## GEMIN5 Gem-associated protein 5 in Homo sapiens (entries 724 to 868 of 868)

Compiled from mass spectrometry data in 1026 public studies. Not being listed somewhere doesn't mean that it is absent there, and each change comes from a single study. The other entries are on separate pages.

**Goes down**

- human HL-60 clone 15 cells; sodium butyrate plus IL-5 (5 days) vs undifferentiated: 1.6-fold (n=4)
- secreted proteins in serum-free conditioned medium of human HS-5 bone marrow stromal cells; LYN knockout vs wild type: quantified only in LYN WT (n=3)
- human HT-1080 fibrosarcoma cells; miR-940 overexpression vs control pre-miR transfection: 1.7-fold (n=4)
- human hTERT RPE-1 retinal pigment epithelial cells; ionizing radiation-induced senescence vs proliferating cells: 2.5-fold (n=4)
- human imBMEP-A immortalized bone marrow erythroid progenitor cells; day 7 vs day 0 of differentiation: 35-fold (n=8)
- proliferative early-passage human IMR90 lung fibroblasts; DMAG-17 (3 days) vs untreated: 2-fold (n=3)
- induced hepatocytes differentiated from human iPSCs in culture vs human induced pluripotent stem cells; induced hepatocytes vs iPSCs, both control: 4.1-fold (n=5)
- human hiPSC-derived Ngn2-induced neurons vs human hiPSCs; Ngn2-induced neurons (18 days) vs hiPSCs: 2.9-fold (n=2)
- H9 human embryonic stem cells differentiating into induced neurons by NGN2 induction; day 2 vs day 0 of neuronal differentiation: 1.5-fold (n=2)
- H9 human embryonic stem cells differentiating into induced neurons by NGN2 induction; day 4 vs day 0 of neuronal differentiation: 1.6-fold (n=2)
- H9 human embryonic stem cells differentiating into induced neurons by NGN2 induction; day 6 vs day 0 of neuronal differentiation: 1.8-fold (n=2)
- H9 human embryonic stem cells differentiating into induced neurons by NGN2 induction; day 8 vs day 0 of neuronal differentiation: 2.2-fold (n=2); this study has 2 more such comparisons
- human iPSC-derived cells carrying doxycycline-inducible NGN2, cultured feeder-free; day 7 of neuronal induction vs undifferentiated iPSCs: 2.1-fold (n=3)
- human iPSC-derived cells carrying doxycycline-inducible NGN2, cultured feeder-free; day 14 of neuronal induction vs undifferentiated iPSCs: 2.3-fold (n=3)
- human iPSC-derived cardiomyocytes; day 60 vs day 5 of maturation, cTnC D65A mutant: 2.2-fold (n=3)
- human iPSC-derived endothelial cells vs human induced pluripotent stem cells; iPSC-derived endothelial cells (day 21) vs undifferentiated iPSCs: 2.3-fold (n=3)
- human induced pluripotent stem cells differentiated into keratinocytes in culture; day 17 of differentiation vs day 0: 3.1-fold (n=5)
- human KOLF2.1J iPSCs differentiated into neurons in culture; day 7 of neuronal differentiation vs undifferentiated iPSCs: 1.6-fold (n=5)
- human KOLF2.1J iPSCs differentiated into neurons in culture; day 14 of neuronal differentiation vs undifferentiated iPSCs: 1.8-fold (n=5)
- human KOLF2.1J iPSCs differentiated into neurons in culture; day 21 of neuronal differentiation vs undifferentiated iPSCs: 2-fold (n=5)
- human KOLF2.1J iPSCs differentiated into neurons in culture; day 28 of neuronal differentiation vs undifferentiated iPSCs: 2.3-fold (n=5)
- human NGN3-inducible iPSC-derived neurons (NGN3m line) differentiated in culture; day 5 vs day 0 of doxycycline-induced NGN3 differentiation: 2.2-fold (n=3)
- human NGN3-inducible iPSC-derived neurons (NGN3m line) differentiated in culture; day 5 vs day 3 of doxycycline-induced NGN3 differentiation: 1.8-fold (n=3)
- human Ff-I01 iPSCs differentiated into hepatocyte-like cells in 2D culture; day 7 of differentiation vs day 0 iPSCs: 1.7-fold (n=3)
- human Ff-I01 iPSCs differentiated into hepatocyte-like cells in 2D culture; day 9 of differentiation vs day 0 iPSCs: 2.1-fold (n=3)
- human Ff-I01 iPSCs differentiated into hepatocyte-like cells in 2D culture; day 11 of differentiation vs day 0 iPSCs: 2.5-fold (n=3)
- human Ff-I01 iPSCs differentiated into hepatocyte-like cells in 2D culture; day 13 of differentiation vs day 0 iPSCs: 3.2-fold (n=3); this study has 2 more such comparisons
- human jejunal enteroids derived from adult stem cells; basal-out suspension culture vs Matrigel culture, both in differentiation medium for 6 days: 2.4-fold (n=4)
- human jejunal enteroids derived from adult stem cells; apical-out suspension culture vs Matrigel culture, both in differentiation medium for 6 days: 5.5-fold (n=4)
- human K562 cells with SNORD127 gene inactivated; PMA vs untreated, in SNORD127-inactivated cells: 3-fold (n=3)
- human K562 cells with SNORD98 gene inactivated; PMA vs untreated, in SNORD98-inactivated cells: 2.2-fold (n=4)
- human K562 cells with SNORD91A gene inactivated; PMA vs untreated, in SNORD91A-inactivated cells: 2.7-fold (n=4)
- human LNCaP prostate cancer cells vs human RWPE-1 benign prostate epithelial cells; LNCaP prostate cancer cells vs benign RWPE-1 cells, both in MEM: 1.6-fold (n=3)
- human LNCaP cells grown in charcoal-stripped serum medium; 10 nM R1881 vs ethanol vehicle: 1.7-fold (n=3)
- human LUHMES cells differentiated towards neurons in culture; day 15 of differentiation vs day 0, wild type: 5.3-fold (n=3)
- human MCF10A cells; TGF-β1 (10 days) vs untreated: 1.7-fold (n=2)
- human MCF7 breast cancer cells; long-term estrogen-deprived (LTED) vs parental, both serum-starved and unstimulated: 2.4-fold (n=3)
- human MCF7 breast cancer cells; long-term estrogen-deprived (LTED) cells in their own estrogen-free medium vs parental cells in normal medium: 3.1-fold (n=3)
- human MCF7 breast cancer cells; long-term estrogen deprivation vs parental regular medium: 3-fold (n=3)
- human MDA-MB-231 breast cancer cells; palbociclib (7 days) vs DMSO, in serum-containing medium: 2.1-fold (n=2)
- human MDA-MB-231 breast cancer cells; palbociclib (7 days) vs DMSO, serum-free medium for the last 24 h: 1.7-fold (n=3)
- serum-free culture medium of human MDA-MB-231 breast cancer cells; palbociclib (7 days) vs DMSO: 1.6-fold (n=3)
- human MDA-MB-231 breast cancer cells vs human MCF-10A breast epithelial cells; MDA-MB-231 triple-negative breast cancer cells vs non-tumorigenic MCF-10A cells: 2.2-fold (n=9)
- neural progenitor cells differentiated from human induced pluripotent stem cells vs human induced pluripotent stem cells; neural progenitor cells vs pluripotent stem cells: 4.8-fold (n=6)
- 3D neural stem cell spheroids derived from human SBAD2 iPSCs by neural induction vs human SBAD2 induced pluripotent stem cells; day 21 neural stem cells vs day 0 iPSCs: 1.7-fold (n=5)
- human PANC-1 pancreatic cancer cells; RMC-7977 (168 h) vs DMSO: 1.6-fold (n=3)
- orthotopic tumours from human LNCaP prostate cancer cells grown in the prostate of male nude mice; castration-resistant LNCaP-AI vs hormone-naive LNCaP tumours: 3.3-fold (n=3)
- human ReNcell neural stem cells differentiated into neurons; day 3 vs day 0 of neuronal induction, 2D culture: 1.8-fold (n=2)
- human ReNcell neural stem cells differentiated into neurons; day 8 vs day 0 of neuronal induction, 2D culture: 2.2-fold (n=2)
- human ReNcell neural stem cells differentiated into neurons; day 18 vs day 0 of neuronal induction, 2D culture: 2-fold (n=2)
- human ReNcell neural stem cells differentiated into neurons; day 3 vs day 0 of neuronal induction, 3D culture: 1.3-fold (n=2)
- human RPE1 cells arrested in G1 with palbociclib; palbociclib 6 days vs 2 days: 1.4-fold (n=3)
- human RPTEC/TERT1 renal proximal tubular epithelial cells; FLCN knockout vs FLCN wild-type: 1.6-fold (n=3)
- human SEM B-cell acute lymphoblastic leukemia cells carrying an auxin-inducible degron on CTCF; CTCF degradation by IAA (48 h) vs untreated: 1.4-fold (n=3)
- human SH-SY5Y neuroblastoma cells; retinoic acid (7 days) vs vehicle: quantified only in vehicle 7 d (n=3)
- human SH-SY5Y neuroblastoma cells; differentiated vs undifferentiated, wild type: 1.5-fold (n=3)
- human SH-SY5Y neuroblastoma cells; retinoic acid in 10% FBS for 6 days vs undifferentiated: 1.7-fold (n=3)
- human SH-SY5Y neuroblastoma cells; retinoic acid then retinoic acid plus TPA in 10% FBS for 6 days vs undifferentiated: 1.5-fold (n=3)
- human SH-SY5Y neuroblastoma cells; retinoic acid in 3% FBS for 6 days vs undifferentiated: 1.5-fold (n=3)
- human SH-SY5Y neuroblastoma cells; retinoic acid then retinoic acid plus TPA in 3% FBS for 6 days vs undifferentiated: 1.6-fold (n=3)
- human SKBR3 cells; 10-fold excess cysteine vs complete medium (24 h): 1.5-fold (n=3)
- human SW620 colorectal adenocarcinoma cells vs human SW480 colorectal adenocarcinoma cells; SW620 vs SW480 cells: 1.7-fold (n=3)
- PMA-differentiated human THP-1 macrophages vs human THP-1 cells; PMA-differentiated M0 macrophages vs undifferentiated THP-1 monocytes: 1.9-fold (n=3)
- human WI-38 fibroblast cells; aging vs control: 1.8-fold

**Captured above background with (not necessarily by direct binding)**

- streptavidin pull-downs of biotinylated proteins from fixed human cultured cells; 45S rRNA FISH+ labeling vs control: 3-fold (n=3)
- streptavidin bead pull-downs from lysates of differentiated human KM571 muscle cells; 2'MOE phosphorothioate SSO pull-down vs beads alone: quantified only in 2'MOE SSO (n=3)
- tagged-bait pull-downs from human Flp-In T-REx 293 cells; ADAR1 p150 EAA mutant bait vs GFP control bait, no interferon: quantified only in p150 EAA untreated (n=3)
- lncRNA RAP-MS pull-downs from human foreskin fibroblasts lytically infected with HCMV Toledo; RNA1.2 sense probe vs antisense probe: quantified only in RNA1.2 sense (n=2)
- lncRNA RAP-MS pull-downs from human foreskin fibroblasts lytically infected with HCMV Toledo; RNA4.9 sense probe vs antisense probe: quantified only in RNA4.9 sense (n=2)
- chromatin immunoprecipitates from doxycycline-induced human H9-TCF7L1 embryonic stem cells; anti-FLAG (FLAG-TCF7L1) pull-down vs IgG control: 7.7-fold (n=3)
- immunoprecipitates from DSP-crosslinked human HCT116 cells; anti-Protrudin immunoprecipitation vs no-antibody control: 3-fold (n=3)
- streptavidin pull-downs of biotinylated proteins from human HEK293 Flp-In T-REx cells carrying BirA*-FLAG-HDLBP; BirA*-FLAG-HDLBP induced (doxycycline) vs uninduced, both with biotin: 39-fold (n=2)
- streptavidin pull-downs of biotinylated proteins from human HEK293 cells expressing BioID2 fusions; nsp1-BioID2 pull-down vs BioID2-HA control pull-down: 9.1-fold (n=2)
- streptavidin pull-downs of biotinylated proteins from human HEK293 Flp-In T-REx cells expressing FLAG-TurboID constructs; RNPS1 C-terminal deletion-TurboID vs NLS-TurboID control: 17-fold (n=4)
- streptavidin pull-downs of biotinylated proteins from human HEK293 Flp-In T-REx cells expressing FLAG-TurboID constructs; RNPS1 RRM-TurboID vs NLS-TurboID control: 2.4-fold (n=4)
- anti-HA pull-downs from human HEK293 cells; CPOX-HA pull-down vs mock: quantified only in CPOX-HA (n=4)
- pull-downs from the cytoplasmic fraction of DSP-crosslinked human HEK293-F cells; anti-CCT3 IP vs mock IgG IP, cytoplasmic fraction: quantified only in cytoplasm CCT3 (n=4)
- pull-downs from the nuclear fraction of DSP-crosslinked human HEK293-F cells; anti-CCT3 IP vs mock IgG IP, nuclear fraction: quantified only in nucleus CCT3 (n=4)
- anti-GFP co-IPs from human HEK293T cells expressing eGFP-tagged proteins; wild-type eGFP-FUS co-IP vs FLAG-eGFP control co-IP: quantified only in WT FUS (n=3)
- anti-GFP co-IPs from human HEK293T cells expressing eGFP-tagged proteins; P525L eGFP-FUS co-IP vs FLAG-eGFP control co-IP: quantified only in P525L FUS (n=3)
- streptavidin pull-downs from human HEK293T cells transiently expressing BirA* fusion proteins; HDAC1-BirA* pull-down vs BirA*-NLS: 4.8-fold (n=3)
- streptavidin pull-downs from human HEK293T cells transiently expressing BirA* fusion proteins; BirA*-CoREST1 pull-down vs BirA*-NLS: 2.9-fold (n=3)
- StrepII pull-downs from human HEK293T cells; StrepII-GIGYF2 pull-down vs mock transfection beads: 2.5-fold (n=3)
- StrepII pull-downs from human HEK293T cells; StrepII-GIGYF2 pull-down from spliceostatin A-treated cells vs mock transfection beads: 3.2-fold (n=3)
- streptavidin pull-downs of biotinylated proteins from human HEK293T cells expressing BirA fusions; BirA-SMN vs BirA alone: 4.4-fold (n=3)
- streptavidin pull-downs of biotinylated proteins from human HEK293T cells expressing BirA fusions; BirA-SMN Y109C vs BirA alone: 4.6-fold (n=3)
- human 293T cells expressing APEX2 alone or APEX2-tagged ER exit site components; APEX2-SEC12 vs APEX2 alone, in parental cells: quantified only in PAR SEC12 (n=4)
- human 293T cells expressing APEX2 alone or APEX2-tagged ER exit site components; APEX2-SEC13 vs APEX2 alone, in parental cells: quantified only in PAR SEC13 (n=4)
- human 293T cells expressing APEX2 alone or APEX2-tagged ER exit site components; APEX2-SEC23B vs APEX2 alone, in parental cells: quantified only in PAR SEC23B (n=4)
- human 293T cells expressing APEX2 alone or APEX2-tagged ER exit site components; APEX2-SEC24A vs APEX2 alone, in parental cells: quantified only in PAR SEC24A (n=4)
- human 293T cells expressing APEX2 alone or APEX2-tagged ER exit site components; APEX2-SEC31A vs APEX2 alone, in parental cells: quantified only in PAR SEC31A (n=4)
- anti-GFP pull-downs from human HEK293T cells transiently expressing split-Venus fragments; FAM134C homodimer pull-down vs Venus fragments alone: 4.1-fold (n=3)
- BioID2 streptavidin pull-downs from human HEK293T cells; BioID2-LRRK2 pull-down vs BioID2 tag alone: 2.5-fold (n=9)
- anti-GFP pull-downs from human HEK293T cells transfected with GFP constructs; BBS6-GFP pull-down vs GFP alone: quantified only in BBS6 bait (n=4)
- RIME pull-downs from human MCF-7 cells; TRIM24 pull-down vs IgG: 31-fold (n=4)
- RNA pull-downs from differentiated primary human skeletal muscle myotubes; TMEM9B-AS1 RNA pull-down vs negative control RNA pull-down: quantified only in TMEM9B-AS1 RNA (n=3)
- UV-crosslinked human neural progenitor cells (iPSC-derived) in probe pull-downs; circPDE4B probe pull-down vs scrambled probe pull-down: quantified only in circPDE4B probe (n=5)
- anti-V5 pull-downs from human OVCAR5 ovarian cancer cells; V5-CT45 pull-down vs V5 alone: quantified only in OVCAR5 V5-CT45 (n=3)
- streptavidin pull-downs from patient-derived glioblastoma culture U3017MG; endocytosed biotinylated capture vs control capture, hypoxia: quantified only in Endocytosed hypoxia (n=3)
- streptavidin pull-downs from human SH-SY5Y cells stably expressing myc-APEX2-CCNF; APEX2-CCNF biotinylation with biotin-phenol vs without biotin-phenol: 14-fold (n=3)

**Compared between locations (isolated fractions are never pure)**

- Homo sapiens; embryonal carcinoma cells vs foreskin fibroblasts: 4.8-fold higher (n=3)
- archival FFPE triple-negative breast cancer tissue, laser-microdissected cellular neighborhoods; immune-enriched vs tumor-enriched cellular neighborhood: 1.9-fold lower (n=4)
- Homo sapiens CD4+ T cells; nucleus vs cytosol, resting cells: 4-fold lower (n=3)
- Homo sapiens CD4+ T cells; membrane/organelle fraction vs cytosol, resting cells: 2.9-fold lower (n=3)
- Homo sapiens; embryonic stem cells vs foreskin fibroblasts: 6-fold higher (n=3)
- Homo sapiens; fibroblasts vs iPSCs: 1.8-fold lower (n=3)
- Homo sapiens; foreskin fibroblasts vs H9 embryonic stem cells: 1.6-fold lower (n=3)
- Homo sapiens; foreskin fibroblasts vs HS980 embryonic stem cells: 1.6-fold lower (n=3)
- Homo sapiens foreskin fibroblasts; nuclear vs cytoplasmic fraction, mock-infected: 1.7-fold lower (n=3)
- Homo sapiens HEK293F cells; nuclear fraction vs cytoplasmic fraction: 2.8-fold lower (n=4)
- human HEK293T cells expressing cleavable epitope-tagged REEP5; microsomes vs cell lysate: 2.1-fold higher (n=3)
- human HEK293T cells expressing cleavable epitope-tagged SEC61b; microsomes vs cell lysate: 2.2-fold higher (n=3)
- Homo sapiens; HT-29 cells vs iPSCs: 1.4-fold lower (n=3)
- Homo sapiens; Huh-7 Lunet hepatoma cells vs HEK293 cells: 1.8-fold lower (n=4)
- Homo sapiens; KURAMOCHI vs OVSAHO cells: 2.1-fold lower (n=6)
- Homo sapiens; liver sinusoidal endothelial cells vs hepatocytes: 4-fold higher (n=3)
- extracellular vesicles from human MDA-MB-231 breast cancer cells; MoVes vs small EVs: 1.8-fold lower (n=3)
- human neural stem cells; nucleus vs cytosol: 1.6-fold lower (n=4)
- Homo sapiens; hSYN1::dTomato+ neurons vs SOX2::EGFP+ progenitors at day 40: 1.3-fold lower (n=3)
- Homo sapiens; RKO cells vs iPSCs: 1.5-fold higher (n=3)
- Homo sapiens trophectoderm stem cells; extracellular vesicles vs whole cell lysate: 1.7-fold lower (n=6)
- Homo sapiens; visceral vs subcutaneous adipose tissue: 1.7-fold lower (n=32)

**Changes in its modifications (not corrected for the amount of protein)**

- K1390 acetylation (Q8TEQ6): human HAP1 cells; HDAC3 knockout with catalytically inactive HDAC3 vs wild type: 1.3-fold lower (n=3)
- K533 acetylation (Q8TEQ6): human HAP1 cells; HDAC3 knockout with catalytically inactive HDAC3 vs wild type: 1.4-fold lower (n=3)
- S1311 phosphorylation (Q8TEQ6): human BL-2 Burkitt lymphoma cells; 30 min anti-IgM stimulation vs unstimulated, both with DMSO solvent: 1.5-fold higher (n=2)
- S726 phosphorylation (Q8TEQ6): human retinal pigment epithelial cells; USP7 inhibitor (4 h) vs untreated: 1.6-fold higher (n=2)
- S757 phosphorylation (Q8TEQ6): human A549 cells; HBSS starvation (1 h) vs fed DMEM: 4.6-fold higher (n=6)
- S757 phosphorylation (Q8TEQ6): human A549-ACE2 cells; SARS-CoV-2 infection (24 h) vs mock: 2-fold higher (n=3)
- S757 phosphorylation (Q8TEQ6): human BT-474 cells; 10% serum (10 min) vs untreated: 2-fold lower (n=4)
- S757 phosphorylation (Q8TEQ6): human DLD-1 cells; 10% serum (10 min) vs untreated: 1.6-fold higher (n=4)
- S757 phosphorylation (Q8TEQ6): human HaCaT cells; 10% serum (10 min) vs untreated: 2.6-fold higher (n=4)
- S757 phosphorylation (Q8TEQ6): human OVCAR5 ovarian cancer cells; cisplatin for 24 h vs untreated, V5 control cells: 1.7-fold lower (n=4)
- S757 phosphorylation (Q8TEQ6): human OVCAR5 ovarian cancer cells; cisplatin for 24 h vs untreated, V5-CT45 cells: 2.4-fold lower (n=4)
- S757 phosphorylation (Q8TEQ6): human OVCAR-8 ovarian cancer cells; brigatinib (2.5 µM, 24 h) vs untreated: 6.1-fold lower (n=3)
- S757 phosphorylation (Q8TEQ6): human PANC-1 pancreatic carcinoma cells; vvDD-IL2 vaccinia virus infection vs mock: 2-fold lower (n=4)
- S778 phosphorylation (Q8TEQ6): human OVCAR5 ovarian cancer cells; cisplatin for 24 h vs untreated, V5 control cells: 4.4-fold higher (n=4)
- S778 phosphorylation (Q8TEQ6): human OVCAR5 ovarian cancer cells; cisplatin for 24 h vs untreated, V5-CT45 cells: 3.6-fold higher (n=4)
- S778 phosphorylation (Q8TEQ6): human PANC-1 pancreatic carcinoma cells; vvDD-IL2 vaccinia virus infection vs mock: 1.5-fold lower (n=4)
- S778 phosphorylation (Q8TEQ6): human SW837 colorectal cancer cells; MRTX1257 (72 h) vs DMSO: 1.7-fold lower (n=4)
- S854 phosphorylation (Q8TEQ6): human BT-474 cells; 10% serum (10 min) vs untreated: 5.2-fold higher (n=4)
- T751 phosphorylation (Q8TEQ6): human BL-2 Burkitt lymphoma cells; 30 min anti-IgM stimulation vs unstimulated, both with DMSO solvent: 1.8-fold lower (n=2)
- T751 phosphorylation (Q8TEQ6): human pancreatic ductal adenocarcinoma cells; copanlisib plus subasumstat (24 h) vs vehicle control (24 h): 1.9-fold lower (n=3)
- Y1039 phosphotyrosine (Q8TEQ6): human TMD8 lymphoma cells expressing BTK; BTK L528W vs wild-type BTK, both DMSO-treated: 1.4-fold lower (n=2)
- Y1039 phosphotyrosine (Q8TEQ6): human TMD8 lymphoma cells expressing BTK; pirtobrutinib vs DMSO in wild-type BTK cells: 1.5-fold lower (n=2)
- Y1039 phosphotyrosine (Q8TEQ6): human TMD8 lymphoma cells expressing BTK; pirtobrutinib vs DMSO in BTK L528W cells: 3.5-fold lower (n=3)